## Arabidopsis thaliana OSCA1, Hyperosmolality-gated Ca2+ permeable channel 1.1

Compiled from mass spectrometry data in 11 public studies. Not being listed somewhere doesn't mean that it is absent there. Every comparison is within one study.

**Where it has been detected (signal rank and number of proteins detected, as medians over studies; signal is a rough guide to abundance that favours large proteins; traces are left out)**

- root  no. 2300 of 7600 (3 studies, 1800 to 4200)
- leaf epidermis (Arabidopsis thaliana with Fusarium graminearum)  no. 2000 of 3600 (1 study)
- leaf epidermis  no. 2200 of 3700 (1 study)
- seedling  no. 2800 of 4200 (2 studies, 2500 to 3200)
- whole plant  no. 3000 of 4600 (1 study)
- seed  no. 4500 of 7800 (1 study)

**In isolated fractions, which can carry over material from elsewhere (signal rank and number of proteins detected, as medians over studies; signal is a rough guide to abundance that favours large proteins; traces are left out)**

- root, plasma membrane  no. 1400 of 4800 (1 study)

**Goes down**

- ciaf1-1 mutant vs wild type Col-0, in leaves of mature rosette of Arabidopsis thaliana: 1.3× (n=2)
- var1-1 mutant vs wild type, at 22 °C, in whole Arabidopsis thaliana plants: 1.8× (n=3)

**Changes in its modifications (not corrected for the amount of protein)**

- S760 and/or S761 phosphorylation (Q9XEA1): phosphate vs phosphate-starved, in Arabidopsis thaliana suspension cell cultures: 5.8× lower (n=4)
- T750 phosphorylation (Q9XEA1): phosphate vs phosphate-starved, in Arabidopsis thaliana suspension cell cultures: 4.4× lower (n=4)